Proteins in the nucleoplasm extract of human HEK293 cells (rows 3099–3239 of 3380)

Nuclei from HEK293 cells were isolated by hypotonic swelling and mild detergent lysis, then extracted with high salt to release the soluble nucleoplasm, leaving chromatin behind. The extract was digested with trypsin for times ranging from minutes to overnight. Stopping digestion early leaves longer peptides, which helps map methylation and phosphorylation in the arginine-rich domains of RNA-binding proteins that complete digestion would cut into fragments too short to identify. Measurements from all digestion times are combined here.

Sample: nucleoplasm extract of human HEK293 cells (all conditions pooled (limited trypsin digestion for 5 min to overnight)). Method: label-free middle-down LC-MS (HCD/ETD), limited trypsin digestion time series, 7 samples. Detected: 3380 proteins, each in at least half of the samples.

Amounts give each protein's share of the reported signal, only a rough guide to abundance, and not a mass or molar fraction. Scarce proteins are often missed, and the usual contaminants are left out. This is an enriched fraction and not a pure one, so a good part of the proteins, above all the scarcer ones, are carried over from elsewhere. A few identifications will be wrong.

RNA-binding motif protein, X-linked 2 (RBMX2): 5.1 ppm, seen in 4 of 7, usual location: nucleus; Ubinuclein-2 (UBN2): 5 ppm, seen in 6 of 7; Serine/threonine-protein kinase Nek7 (NEK7): 5 ppm, usual location: nucleus and cytoplasm; ADP-ribosylation factor-like protein 8A (ARL8A): 5 ppm, seen in 5 of 7, usual location: late endosome membrane and lysosome; BRISC and BRCA1-A complex member 2 (BABAM2): 4.9 ppm, seen in 5 of 7, usual location: cytoplasm and nucleus; E3 ubiquitin-protein ligase ARIH1 (ARIH1): 4.9 ppm, seen in 5 of 7, usual location: cytoplasm and nucleus; Notchless protein homolog 1 (NLE1): 4.9 ppm, seen in 4 of 7, usual location: nucleus and nucleolus; Adenosylhomocysteinase 3 (AHCYL2/AHCYL1): 4.9 ppm, seen in 4 of 7, usual location: cytoplasm and microsome; Acetyl-coenzyme A synthetase 2-like, mitochondrial (ACSS1): 4.9 ppm, seen in 5 of 7, usual location: mitochondrion; Mitofusin-2 (MFN2): 4.8 ppm, seen in 5 of 7, usual location: mitochondrion; Pre-B-cell leukemia transcription factor 1 (PBX1): 4.8 ppm, seen in 5 of 7; DNA fragmentation factor subunit beta (DFFB): 4.8 ppm, seen in 6 of 7, usual location: cytoplasm and nucleus; Intersectin-2 (ITSN2): 4.8 ppm, seen in 5 of 7, usual location: cytoplasm; Ubiquitin-like domain-containing CTD phosphatase 1 (UBLCP1): 4.8 ppm, seen in 4 of 7, usual location: nucleus; RNA-binding region-containing protein 3 (RNPC3): 4.8 ppm, seen in 6 of 7, usual location: nucleus; Protein timeless homolog (TIMELESS): 4.8 ppm, seen in 6 of 7, usual location: nucleus and chromosome; Phosphatidylinositol 5-phosphate 4-kinase type-2 gamma (PIP4K2C): 4.8 ppm, seen in 5 of 7, usual location: endoplasmic reticulum and cytoplasm; Ubiquitin-like-conjugating enzyme ATG3 (ATG3): 4.8 ppm, usual location: cytoplasm; Opioid growth factor receptor (OGFR): 4.8 ppm, usual location: cytoplasm and nucleus; ADP/ATP translocase 1 (SLC25A4): 4.8 ppm, seen in 4 of 7, usual location: mitochondrion and membrane; Dehydrogenase/reductase SDR family member 7 (DHRS7): 4.7 ppm, seen in 5 of 7, usual location: endoplasmic reticulum; ATP synthase mitochondrial F1 complex assembly factor 2 (ATPAF2): 4.7 ppm, usual location: mitochondrion; DNA-directed RNA polymerase III subunit RPC5 (POLR3E): 4.7 ppm, seen in 5 of 7, usual location: nucleus; Ectonucleotide pyrophosphatase/phosphodiesterase family member 1 (ENPP1): 4.7 ppm, seen in 4 of 7, usual location: cell membrane and basolateral cell membrane; Glutamyl-tRNA(Gln) amidotransferase subunit A, mitochondrial (QRSL1): 4.7 ppm, seen in 4 of 7, usual location: mitochondrion; Protein MCM10 homolog (MCM10): 4.7 ppm, seen in 5 of 7, usual location: nucleus.
CCR4-NOT transcription complex subunit 3 (CNOT3): 4.7 ppm, seen in 5 of 7, usual location: cytoplasm and nucleus; Acyl-CoA (8-3)-desaturase (FADS1): 4.7 ppm, seen in 6 of 7, usual location: endoplasmic reticulum and mitochondrion; DNA replication complex GINS protein PSF1 (GINS1): 4.7 ppm, usual location: nucleus and chromosome; Xaa-Arg dipeptidase (PM20D2): 4.6 ppm; Quinone oxidoreductase-like protein 1 (CRYZL1): 4.6 ppm, seen in 5 of 7, usual location: early endosome; Cytosolic Fe-S cluster assembly factor NUBP2 (NUBP2): 4.6 ppm, seen in 5 of 7, usual location: nucleus and cytoplasm; DnaJ homolog subfamily C member 9 (DNAJC9): 4.6 ppm, usual location: nucleus and cytoplasm; HEAT repeat-containing protein 6 (HEATR6): 4.6 ppm, seen in 5 of 7; DNA dC->dU-editing enzyme APOBEC-3C (APOBEC3C): 4.6 ppm, seen in 4 of 7, usual location: nucleus and cytoplasm; FAST kinase domain-containing protein 2, mitochondrial (FASTKD2): 4.6 ppm, seen in 4 of 7, usual location: mitochondrion; 12S rRNA N(4)-cytidine methyltransferase METTL15 (METTL15): 4.6 ppm, usual location: mitochondrion; Peroxiredoxin-4 (PRDX4): 4.6 ppm, seen in 6 of 7, usual location: cytoplasm and endoplasmic reticulum; Desmocollin-2 (DSC2): 4.6 ppm, seen in 4 of 7, usual location: cell membrane and cell junction; Transmembrane protein 201 (TMEM201): 4.6 ppm, seen in 4 of 7, usual location: nucleus and cytoplasm; Neudesin (NENF): 4.5 ppm, seen in 4 of 7, usual location: secreted and extracellular space; Sequestosome-1 (SQSTM1): 4.5 ppm, seen in 6 of 7, usual location: cytoplasmic vesicle and autophagosome; Serine/threonine-protein phosphatase 4 regulatory subunit 2 (PPP4R2): 4.5 ppm, seen in 6 of 7, usual location: cytoplasm and cytoskeleton; Chromodomain-helicase-DNA-binding protein 1 (CHD1): 4.5 ppm, seen in 5 of 7, usual location: nucleus and cytoplasm; Tripeptidyl-peptidase 2 (TPP2): 4.5 ppm, seen in 6 of 7, usual location: cytoplasm and nucleus; Atlastin-3 (ATL3): 4.5 ppm, seen in 5 of 7, usual location: endoplasmic reticulum; Ribonuclease P protein subunit p29 (POP4): 4.5 ppm, usual location: nucleus and nucleolus; ETS-related transcription factor Elf-2 (ELF2): 4.5 ppm, seen in 5 of 7, usual location: nucleus; NFATC2-interacting protein (NFATC2IP): 4.5 ppm, seen in 5 of 7, usual location: nucleus and cytoplasm; Recombining binding protein suppressor of hairless (RBPJ): 4.4 ppm, seen in 4 of 7, usual location: nucleus and cytoplasm; Transcription factor AP-2-alpha (TFAP2A): 4.4 ppm, seen in 5 of 7, usual location: nucleus; PRKR-interacting protein 1 (PRKRIP1): 4.4 ppm, seen in 5 of 7, usual location: nucleus and nucleolus.
Ribonuclease P protein subunit p38 (RPP38): 4.4 ppm, seen in 6 of 7, usual location: nucleus and nucleolus; Transmembrane protein 33 (TMEM33): 4.4 ppm, seen in 5 of 7, usual location: endoplasmic reticulum and melanosome; Serpin B6 (SERPINB6): 4.3 ppm, seen in 6 of 7, usual location: cytoplasm; NAD-dependent protein deacylase sirtuin-5, mitochondrial (SIRT5): 4.3 ppm, seen in 6 of 7, usual location: mitochondrion and cytoplasm; DNA-directed RNA polymerase I subunit RPA43 (POLR1F): 4.3 ppm, seen in 5 of 7, usual location: nucleus and nucleolus; Fibronectin type-III domain-containing protein 3A (FNDC3A): 4.3 ppm, seen in 4 of 7, usual location: Golgi; Holliday junction recognition protein (HJURP): 4.3 ppm, usual location: nucleus and nucleolus; V-type proton ATPase subunit S1 (ATP6AP1): 4.3 ppm, usual location: endoplasmic reticulum and cytoplasmic vesicle; Scaffold protein ILK (ILK): 4.3 ppm, usual location: cell junction and focal adhesion; Protein FRA10AC1 (FRA10AC1): 4.2 ppm, seen in 4 of 7, usual location: nucleus; Junctional adhesion molecule A (F11R): 4.2 ppm, seen in 6 of 7, usual location: cell junction and tight junction; Protein ARK2N (ARK2N): 4.2 ppm, seen in 6 of 7, usual location: nucleus; Heme-binding protein 2 (HEBP2): 4.2 ppm, seen in 5 of 7, usual location: cytoplasm and mitochondrion; DCC-interacting protein 13-alpha (APPL1): 4.2 ppm, seen in 5 of 7, usual location: early endosome membrane and nucleus; Phosphatidylglycerophosphatase and protein-tyrosine phosphatase 1 (PTPMT1): 4.2 ppm, usual location: mitochondrion; Clustered mitochondria protein homolog (CLUH): 4.2 ppm, seen in 6 of 7, usual location: cytoplasm and cytoplasmic granule; Chronophin (PDXP): 4.2 ppm, seen in 5 of 7, usual location: cytoplasm and cytosol; Inositol 1,4,5-trisphosphate-gated calcium channel ITPR1 (ITPR1): 4.2 ppm, seen in 5 of 7, usual location: endoplasmic reticulum and cytoplasmic vesicle; Eukaryotic translation initiation factor 2D (EIF2D): 4.2 ppm, seen in 6 of 7, usual location: cytoplasm; Glutathione S-transferase LANCL1 (LANCL1): 4.1 ppm, seen in 5 of 7, usual location: cytoplasm and cell membrane; Fructose-bisphosphate aldolase C (ALDOC): 4.1 ppm, seen in 4 of 7; Lysine-specific histone demethylase 2 (KDM1B): 4.1 ppm, seen in 5 of 7, usual location: nucleus and chromosome; Actin-binding protein WASF2 (WASF2): 4.1 ppm, seen in 6 of 7, usual location: cytoplasm and cytoskeleton; Nucleoside diphosphate kinase 6 (NME6): 4.1 ppm, seen in 4 of 7; EF-hand domain-containing protein D1 (EFHD1): 4.1 ppm, seen in 4 of 7, usual location: mitochondrion; Lysophosphatidylcholine acyltransferase 1 (LPCAT1): 4.1 ppm, seen in 6 of 7, usual location: endoplasmic reticulum and Golgi.
Chloride channel CLIC-like protein 1 (CLCC1): 4.1 ppm, seen in 4 of 7, usual location: endoplasmic reticulum; Cytochrome b-c1 complex subunit 9 (UQCR10): 4.1 ppm, seen in 5 of 7, usual location: mitochondrion; WD repeat-containing protein 26 (WDR26): 4 ppm, seen in 4 of 7, usual location: cytoplasm and nucleus; Tropomodulin-1 (TMOD1): 4 ppm, seen in 6 of 7, usual location: cytoplasm and cytoskeleton; Leucine zipper transcription factor-like protein 1 (LZTFL1): 4 ppm, seen in 5 of 7, usual location: cytoplasm; Isobutyryl-CoA dehydrogenase, mitochondrial (ACAD8): 3.9 ppm, seen in 4 of 7, usual location: mitochondrion; Homeobox protein Hox-B9 (HOXB9): 3.9 ppm, seen in 5 of 7, usual location: nucleus; Slit homolog 2 protein (SLIT2): 3.9 ppm, seen in 5 of 7, usual location: secreted; Proteasome assembly chaperone 3 (PSMG3): 3.9 ppm, seen in 5 of 7; Protein diaphanous homolog 3 (DIAPH3): 3.9 ppm, seen in 5 of 7, usual location: cytoplasm and nucleus; MAP3K12-binding inhibitory protein 1 (MBIP): 3.9 ppm, seen in 5 of 7, usual location: nucleus and cytoplasm; tRNA N6-adenosine threonylcarbamoyltransferase (OSGEP): 3.9 ppm, seen in 4 of 7, usual location: cytoplasm and nucleus; Protein arginine methyltransferase NDUFAF7, mitochondrial (NDUFAF7): 3.9 ppm, seen in 6 of 7, usual location: mitochondrion; Protein HEXIM1 (HEXIM1): 3.8 ppm, seen in 4 of 7, usual location: nucleus and cytoplasm; Misshapen-like kinase 1 (MINK1): 3.8 ppm, seen in 4 of 7, usual location: cytoplasm and postsynaptic density; Chromobox protein homolog 2 (CBX2): 3.8 ppm, seen in 4 of 7, usual location: nucleus and chromosome; DNA polymerase subunit gamma-1 (POLG): 3.8 ppm, seen in 6 of 7, usual location: mitochondrion; E3 ubiquitin-protein ligase MYCBP2 (MYCBP2): 3.8 ppm, seen in 4 of 7, usual location: nucleus and cell projection; Peroxisomal biogenesis factor 19 (PEX19): 3.8 ppm, seen in 4 of 7, usual location: cytoplasm and peroxisome; Protein ZNRD2 (ZNRD2): 3.8 ppm, seen in 6 of 7, usual location: cytoplasm; Vasodilator-stimulated phosphoprotein (VASP): 3.8 ppm, seen in 6 of 7, usual location: cytoplasm and cytoskeleton; Neuronal cell adhesion molecule (NRCAM): 3.7 ppm, usual location: cell membrane and cell projection; STAM-binding protein (STAMBP): 3.7 ppm, seen in 6 of 7, usual location: nucleus and membrane; Protein S100-P (S100P): 3.7 ppm, seen in 5 of 7, usual location: nucleus and cytoplasm; Zinc finger and BTB domain-containing protein 21 (ZBTB21): 3.7 ppm, seen in 4 of 7, usual location: nucleus; Proline-rich protein 12 (PRR12): 3.7 ppm, seen in 6 of 7, usual location: nucleus and postsynaptic density.
Pre-B-cell leukemia transcription factor 2 (PBX2): 3.7 ppm, seen in 5 of 7, usual location: nucleus; Mitochondrial inner membrane protein OXA1L (OXA1L): 3.6 ppm, seen in 5 of 7, usual location: mitochondrion; Zinc finger protein 740 (ZNF740): 3.6 ppm, seen in 6 of 7, usual location: nucleus; Heat shock 70 kDa protein 12A (HSPA12A): 3.6 ppm, seen in 4 of 7, usual location: cytoplasm and nucleus; Activating signal cointegrator 1 complex subunit 1 (ASCC1): 3.6 ppm, seen in 6 of 7, usual location: nucleus; Zinc finger protein 593 (ZNF593): 3.6 ppm, seen in 6 of 7, usual location: nucleus and nucleolus; Sphingomyelin phosphodiesterase 4 (SMPD4): 3.6 ppm, usual location: endoplasmic reticulum and Golgi; TAF6-like RNA polymerase II p300/CBP-associated factor-associated factor 65 kDa subunit 6L (TAF6L): 3.6 ppm, seen in 6 of 7, usual location: nucleus; Ubiquinol-cytochrome-c reductase complex assembly factor 3 (UQCC3): 3.6 ppm, seen in 5 of 7, usual location: mitochondrion; Phosphatidylinositol 4-kinase type 2-alpha (PI4K2A): 3.6 ppm, usual location: Golgi and membrane raft; Cell division cycle protein 16 homolog (CDC16): 3.5 ppm, seen in 5 of 7, usual location: cytoplasm and cytoskeleton; Eukaryotic translation initiation factor 3 subunit M (EIF3M): 3.5 ppm, seen in 4 of 7, usual location: cytoplasm; WAS protein family homolog 6 (WASH6P/WASH3P/WASH2P/…): 3.5 ppm, seen in 6 of 7, usual location: early endosome membrane and recycling endosome membrane; Probable RNA-binding protein EIF1AD (EIF1AD): 3.5 ppm, seen in 6 of 7, usual location: nucleus; Transcription factor SPT20 homolog (SUPT20H): 3.5 ppm, seen in 6 of 7, usual location: nucleus; Mitochondrial fission factor (MFF): 3.5 ppm, usual location: mitochondrion and peroxisome; Activating signal cointegrator 1 (TRIP4): 3.5 ppm, seen in 5 of 7, usual location: nucleus and cytoplasm; Protein yippee-like 5 (YPEL5): 3.5 ppm, seen in 5 of 7, usual location: nucleus and cytoplasm; Dehydrogenase/reductase SDR family member 7B (DHRS7B): 3.5 ppm, seen in 4 of 7, usual location: endoplasmic reticulum; YTH domain-containing family protein 1 (YTHDF1): 3.4 ppm, seen in 5 of 7, usual location: cytoplasm and p-body; Translation initiation factor eIF2B subunit gamma (EIF2B3): 3.4 ppm, seen in 5 of 7, usual location: cytoplasm and cytosol; Tetratricopeptide repeat protein 9C (TTC9C): 3.4 ppm, seen in 6 of 7; Integral membrane protein GPR180 (GPR180): 3.4 ppm, seen in 5 of 7, usual location: membrane; Ras-related protein Rap-2c (RAP2C/RAP2A): 3.4 ppm, seen in 5 of 7, usual location: cytoplasm and recycling endosome membrane; Serine/threonine-protein kinase OSR1 (OXSR1): 3.4 ppm, seen in 4 of 7, usual location: cytoplasm; 3'-5' RNA helicase YTHDC2 (YTHDC2): 3.4 ppm, seen in 5 of 7, usual location: cytoplasm and perinuclear region.
Abasic site processing protein HMCES (HMCES): 3.4 ppm, seen in 6 of 7, usual location: chromosome; Very long chain fatty acid elongase 5 (ELOVL5): 3.4 ppm, seen in 4 of 7, usual location: endoplasmic reticulum and cell projection; Tax1-binding protein 3 (TAX1BP3): 3.4 ppm, seen in 5 of 7, usual location: cytoplasm and nucleus; Cytochrome c oxidase assembly protein COX20, mitochondrial (COX20): 3.3 ppm, seen in 5 of 7, usual location: mitochondrion; RNA N(6)-adenosine-methyltransferase METTL16 (METTL16): 3.3 ppm, usual location: nucleus and cytoplasm; REST corepressor 3 (RCOR3): 3.3 ppm, seen in 6 of 7, usual location: nucleus; 1,4-alpha-glucan-branching enzyme (GBE1): 3.3 ppm, seen in 4 of 7; Nuclear distribution protein nudE homolog 1 (NDE1): 3.3 ppm, seen in 6 of 7, usual location: cytoplasm and cytoskeleton; Bromodomain-containing protein 9 (BRD9): 3.2 ppm, seen in 5 of 7, usual location: nucleus; Tyrosine-protein kinase Fyn (FYN): 3.2 ppm, seen in 5 of 7, usual location: cytoplasm and nucleus; Calcium-responsive transactivator (SS18L1): 3.2 ppm, seen in 4 of 7, usual location: nucleus and chromosome.